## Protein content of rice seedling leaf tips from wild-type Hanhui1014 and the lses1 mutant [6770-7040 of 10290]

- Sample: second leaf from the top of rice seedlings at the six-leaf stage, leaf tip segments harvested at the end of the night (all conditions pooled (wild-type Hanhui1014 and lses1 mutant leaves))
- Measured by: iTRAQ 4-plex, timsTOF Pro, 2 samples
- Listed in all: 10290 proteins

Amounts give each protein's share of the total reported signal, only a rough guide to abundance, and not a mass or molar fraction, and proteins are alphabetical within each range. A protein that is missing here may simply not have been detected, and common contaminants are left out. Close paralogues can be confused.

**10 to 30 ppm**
2ODD33 (Homoarginine-6-hydroxylase 2-ODD-233); A0A0E0FGF8 (Uncharacterized protein); A0A0E0FGG0 (Uncharacterized protein); A0A0E0FJ33 (VHS domain-containing protein); A0A0E0FLW9 (Gnk2-homologous domain-containing protein); A0A0E0FR04 (CREG-like beta-barrel domain-containing protein); A0A0E0FU72 (UspA domain-containing protein); A0A0E0FV46 (40S ribosomal protein S26); A0A0E0FV99 (Malate dehydrogenase).
A0A0E0FVP5 (Ultraviolet-B receptor UVR8); A0A0E0FVP6 (Ultraviolet-B receptor UVR8); A0A0E0FWZ9 (Calreticulin); A0A0E0FXP4 (CBS domain-containing protein); A0A0E0FY52 (CBS domain-containing protein); A0A0E0G4N8 (Reticulon-like protein); A0A0E0G765 (Thiol-disulfide oxudoreductase DCC); A0A0E0G822 (Alkaline/neutral invertase); A0A0E0GAY2 (Pseudouridine synthase I TruA alpha/beta domain-containing protein).
A0A0E0GB85 (Lysophospholipid acyltransferase 1-like); A0A0E0GCF6 (Transmembrane 9 superfamily member); A0A0E0GEY9 (Serine/threonine-protein phosphatase); A0A0E0GFM7 (Cleavage and polyadenylation specificity factor subunit 2); A0A0E0GGW2 (H(+)/Pi cotransporter); A0A0E0GGX4 (Uncharacterized protein); A0A0E0GJK2 (Senescence domain-containing protein); A0A0E0GLH4 (Thioredoxin domain-containing protein); A0A0E0GMJ2 (Large ribosomal subunit protein uL6c).
A0A0E0GMV9 (K Homology domain-containing protein); A0A0E0GPI5 (Uncharacterized protein); A0A0E0GR81 (SHSP domain-containing protein); A0A0E0GWM0 (Pantoate--beta-alanine ligase); A0A0E0GWM1 (Pantoate--beta-alanine ligase); A0A0E0H107 (Thioredoxin domain-containing protein); A0A0E0H1Z0 (Uncharacterized protein); A0A0E0H279 (Ricin B lectin domain-containing protein); A0A0E0H2P0 (Mitochondrial proton/calcium exchanger protein).
A0A0E0H706 (Molybdopterin biosynthesis protein CNX1); A0A0E0H708 (Molybdopterin biosynthesis protein CNX1); A0A0E0H841 (Small ribosomal subunit protein uS17c); A0A0E0H8C3 (Uncharacterized protein); A0A0E0H8Z3 (Beta-carotene isomerase D27-like C-terminal domain-containing protein); A0A0E0H8Z4 (Beta-carotene isomerase D27-like C-terminal domain-containing protein); A0A0E0H8Z5 (Beta-carotene isomerase D27-like C-terminal domain-containing protein); A0A0E0H8Z6 (Beta-carotene isomerase D27-like C-terminal domain-containing protein); A0A0E0H8Z7 (Beta-carotene isomerase D27-like C-terminal domain-containing protein).
A0A0E0H9G6 (Chromatin-remodeling complex ATPase); A0A0E0HA45 (Thioredoxin); A0A0E0HA63 (Sugar phosphate transporter domain-containing protein); A0A0E0HDN0 (Uncharacterized protein); A0A0E0HEG4 (isopentenyl-diphosphate Delta-isomerase); A0A0E0HEY4 (Inhibitor I9 domain-containing protein); A0A0E0HFI8 (Peptidylprolyl isomerase); A0A0E0HG06 (40S ribosomal protein S26); A0A0E0HHM0 (J domain-containing protein).
A0A0E0HHM1 (J domain-containing protein); A0A0E0HHM2 (J domain-containing protein); A0A0E0HHM3 (J domain-containing protein); A0A0E0HHM4 (J domain-containing protein); A0A0E0HHM5 (J domain-containing protein); A0A0E0HHM6 (J domain-containing protein); A0A0E0HMP6 (NADH:flavin oxidoreductase/NADH oxidase N-terminal domain-containing protein); A0A0E0HPE0 (Proteasome activator subunit 4); A0A0E0HPE1 (Proteasome activator subunit 4).
A0A0E0HPE3 (Proteasome activator subunit 4); A0A0E0HQG0 (Eukaryotic translation initiation factor 4C); A0A0E0HTZ3 (Protein kinase domain-containing protein); A0A0E0HTZ4 (Protein kinase domain-containing protein); A0A0E0HW83 (Eukaryotic translation initiation factor 3 subunit C); A0A0E0HWZ0 (D-lactate dehydrogenase (cytochrome)); A0A0E0I7E4 (O-methyltransferase domain-containing protein); A0A0E0IA61 (FAS1 domain-containing protein); A0A0E0IAD5 (Uncharacterized protein).
A0A0E0IAD6 (Uncharacterized protein); A0A0E0IAD7 (Uncharacterized protein); A0A0E0IAD8 (Uncharacterized protein); A0A0E0IBA5 (Prefoldin subunit 1); A0A0E0IDJ9 (HMA domain-containing protein); A0A0E0IDK1 (HMA domain-containing protein); A0A0E0IGP3 (Fe2OG dioxygenase domain-containing protein); A0A0E0IKD4 (Uncharacterized protein); A0A0E0IKD5 (Uncharacterized protein).
A0A0E0IMT7 (Calcineurin-like phosphoesterase domain-containing protein); A0A0E0IP61 (acetylserotonin O-methyltransferase); A0A0E0ISI6 (RRM domain-containing protein); A0A0E0IWL0 (60S ribosomal protein L27); A0A0E0J0Y0 (UBX domain-containing protein); A0A0E0J858 (NmrA-like domain-containing protein); A0A0E0J995 (Uncharacterized protein); A0A0E0J996 (Uncharacterized protein); A0A0E0JCQ7 (Deoxyhypusine hydroxylase).
A6MZQ0 (40S ribosomal protein S26); A6N0L6 (Pi starvation-induced protein); A6N1I7 (Thioredoxin-like 5); ACT3 (Actin-3); ASMT2 (Acetylserotonin O-methyltransferase 2); B1026C12.33 (SPARK domain-containing protein); C0J9X5 (26S protease regulatory subunit S10B); C0J9X8 (U5 small nuclear ribonucleoprotein component); CINV1 (Cytosolic invertase 1).
CRTintP (Calreticulin interacted protein); eif-1a-OF2 (Eukaryotic translation initiation factor 1A); gns1 (Beta-glucanase); H0112G12.13 (H0112G12.13 protein); H0315E07.1 (H0315E07.1 protein); H0818H01.1 (B0811B10.17 protein); LOC_Os03g05740 (Os03g0151900 protein); LOC_Os03g24020 (50S ribosomal protein L6 putative expressed); LOC_Os03g24580 (Expressed protein).
LOC_Os03g31170 (Inosine-uridine preferring nucleoside hydrolase family protein expressed); LOC_Os03g45340 (Hsp20/alpha crystallin family protein expressed); LOC_Os10g41470 (60S ribosomal protein L27); LOC_Os11g18880 (UBX domain containing protein expressed); LOC_Os12g12514 (Oxidoreductase zinc-binding dehydrogenase family protein); nad5 (NADH-ubiquinone oxidoreductase chain 5); O21799 (NADH dehydrogenase subunit 5); OJ1125_C01.14-1 (Os08g0554000 protein); OJ1125_C01.14-2 (Os08g0554000 protein).
OJ1197_D06.121-1 (Putative calreticulin interacted protein); OJ1197_D06.121-2 (Putative calreticulin interacted protein); Os01g0232400 (Os01g0232400 protein); Os01g0783500 (Os01g0783500 protein); Os01g0920000 (CBS domain containing protein-like); Os02g0179300 (Os02g0179300 protein); Os02g0265900 (Reticulon-like protein); Os02g0521300 (Os02g0521300 protein); Os02g0668400 (Os02g0668400 protein).
Os02g0676000 (Membrane bound O-acyl transferase-like); Os02g0722300 (Transmembrane 9 superfamily member); Os02g0774100 (Thioredoxin-like 3-1, chloroplastic); Os02g0820000 (Serine/threonine-protein phosphatase); Os03g0241900 (Os03g0241900 protein); Os03g0376800 (KH domain-containing protein putative expressed); Os03g0851800 (Os03g0851800 protein); Os04g0470100 (OSJNBa0089K21.1 protein); Os04g0668800 (OSJNBa0043A12.15 protein).
Os05g0105100 (Os05g0105100 protein); Os05g0131100 (Os05g0131100 protein); Os05g0150300 (Chromatin-remodeling complex ATPase); Os05g0169000 (Thioredoxin H4-2); Os05g0375400 ('putative beta-1 3-glucanase); Os05g0432700 (Os05g0432700 protein); Os05g0458100 (Peptidylprolyl isomerase); Os05g0477300 (40S ribosomal protein S26); Os05g0543700 (Os05g0543700 protein).
Os05g0555800 (Os05g0555800 protein); Os05g0556900 (Os05g0556900 protein); Os06g0238300 (CREG2-protein-like); Os06g0503400 (Reticulon-like protein); Os06g0608300 (Os06g0608300 protein); Os06g0639500 (Os06g0639500 protein); Os07g0102300 (Os07g0102300 protein); Os07g0498800 (Os07g0498800 protein); Os08g0332700 (Os08g0332700 protein).
Os09g0441400 (Os09g0441400 protein); Os09g0533300 (Os09g0533300 protein); Os09g0569400 (Cleavage and polyadenylation specificity factor subunit 2); Os11g0293900 (Os11g0293900 protein); Os12g0226400 (Os12g0226400 protein); Os12g0265100 (Isoflavone reductase putative expressed); Os12g0626100 (Deoxyhypusine hydroxylase-B); OSIGBa0092E01.4 (H0306B06.8 protein); OSIGBa0124N08.4 (OSIGBa0124N08.4 protein).
OsI_00464 (Uncharacterized protein); OsI_01028 (VHS domain-containing protein); OsI_01440 (Peptidyl-prolyl cis-trans isomerase); OsI_04001 (UspA domain-containing protein); OsI_04251 (40S ribosomal protein S26); OsI_04294 (Malate dehydrogenase); OsI_04422 (RCC1-like domain-containing protein); OsI_04772 (Calreticulin); OsI_04957 (CBS domain-containing protein).
OsI_06092 (Ubiquitin receptor RAD23); OsI_06662 (Reticulon-like protein); OsI_07131 (Prefoldin subunit 1); OsI_08118 (Long-chain-alcohol oxidase); OsI_08404 (Pseudouridine synthase I TruA alpha/beta domain-containing protein); OsI_08451 (Uncharacterized protein); OsI_09125 (Thioredoxin domain-containing protein); OsI_09476 (Serine/threonine-protein phosphatase); OsI_10041 (H(+)/Pi cotransporter).
OsI_10050 (Uncharacterized protein); OsI_10609 (CREG-like beta-barrel domain-containing protein); OsI_10705 (Senescence domain-containing protein); OsI_11607 (Large ribosomal subunit protein uL6c); OsI_11654 (ER membrane protein complex subunit 4); OsI_11787 (K Homology domain-containing protein); OsI_12125 (uridine nucleosidase); OsI_12223 (Uncharacterized protein); OsI_12856 (SHSP domain-containing protein).
OsI_14218 (Uncharacterized protein); OsI_14357 (Pantoate--beta-alanine ligase); OsI_15947 (Thioredoxin domain-containing protein); OsI_16256 (Uncharacterized protein); OsI_16482 (Mitochondrial proton/calcium exchanger protein); OsI_17596 (N-acetyltransferase domain-containing protein); OsI_17781 (Molybdopterin biosynthesis protein CNX1); OsI_17849 (Uncharacterized protein); OsI_18113 (Ras-related protein RABA2a).
OsI_18323 (Uncharacterized protein); OsI_18476 (Chromatin-remodeling complex ATPase); OsI_18614 (Thioredoxin); OsI_18981 (NmrA-like domain-containing protein); OsI_19732 (Uncharacterized protein); OsI_19961 (isopentenyl-diphosphate Delta-isomerase); OsI_20078 (Inhibitor I9 domain-containing protein); OsI_20339 (40S ribosomal protein S26); OsI_20846 (J domain-containing protein).
OsI_20924 (Uncharacterized protein); OsI_22160 (NADH:flavin oxidoreductase/NADH oxidase N-terminal domain-containing protein); OsI_22163 (NADH:flavin oxidoreductase/NADH oxidase N-terminal domain-containing protein); OsI_22855 (Eukaryotic translation initiation factor 4C); OsI_23118 (Reticulon-like protein); OsI_23654 (AAA+ ATPase domain-containing protein); OsI_23844 (Protein kinase domain-containing protein); OsI_24575 (Uncharacterized protein); OsI_24999 (D-lactate dehydrogenase (cytochrome)).
OsI_26099 (Ubiquitin-like domain-containing protein); OsI_28827 (Uncharacterized protein); OsI_29821 (Beta-glucosidase); OsI_30206 (EIPR1-like beta-propeller domain-containing protein); OsI_30514 (Fe2OG dioxygenase domain-containing protein); OsI_31532 (Uncharacterized protein); OsI_32158 (Calcineurin-like phosphoesterase domain-containing protein); OsI_33765 (RRM domain-containing protein); OsI_34676 (60S ribosomal protein L27).
OsI_35844 (UBX domain-containing protein); OsI_39196 (Deoxyhypusine hydroxylase); OSJNBa0015K02.22 (OSJNBa0015K02.22 protein); OSJNBa0018K15.3 (40S ribosomal protein S26); OSJNBa0020H02.14 (Putative inosine-uridine preferring nucleoside hydrolase 3'-partial (With alternative splicing)); OSJNBa0035A24.10 (Prefoldin-related KE2-like); OSJNBa0075A22.27 (SHSP domain-containing protein); OsJ_00432 (Uncharacterized protein); OsJ_00999 (E2 ubiquitin-conjugating enzyme).
OsJ_02927 (Ribokinase); OsJ_03696 (UspA domain-containing protein); OsJ_04066 (RCC1-like domain-containing protein); OsJ_04395 (Calreticulin); OsJ_04567 (CBS domain-containing protein); OsJ_06647 (cDNA clone: J100043N12 full insert sequence); OsJ_07570 (Long-chain-alcohol oxidase); OsJ_08189 (Protein kinase domain-containing protein); OsJ_08561 (Thioredoxin domain-containing protein).
OsJ_10878 (Large ribosomal subunit protein uL6c); OsJ_13396 (Pantoate--beta-alanine ligase); OsJ_14861 (Thioredoxin domain-containing protein); OsJ_16556 (Uncharacterized protein); OsJ_19414 (J domain-containing protein); OsJ_21930 (SNU114 homolog); OsJ_22777 (Uncharacterized protein); OsJ_23188 (D-lactate dehydrogenase (cytochrome)); OsJ_26868 (FAS1 domain-containing protein).
OsJ_27728 (HMA domain-containing protein); OsJ_27884 (Beta-glucosidase); OsJ_28232 (EIPR1-like beta-propeller domain-containing protein); OsJ_29547 (phospholipid:diacylglycerol acyltransferase); OsJ_33673 (UBX domain-containing protein); OsJ_36940 (Deoxyhypusine hydroxylase); P0006C08.29-1 (Reticulon-like protein); P0481F05.16 (Putative potential copper-transporting ATPase); P0696G06.20 (Putative calreticulin).
PANC (Pantoate--beta-alanine ligase); PDIL5-2 (Protein disulfide isomerase-like 5-2); PHT1-1 (Inorganic phosphate transporter 1-1); ppiase (Peptidylprolyl isomerase); Q5UAW3 (Endo-1,3;1,4-beta-glucanase); Q6U5G8 (OsmChiI-34); Q7GIL5 (NADH dehydrogenase subunit 5); Q94F84 (Serine/threonine-protein phosphatase); rab5B (Small GTP-binding protein RAB5B).
RPS26 (Small ribosomal subunit protein eS26).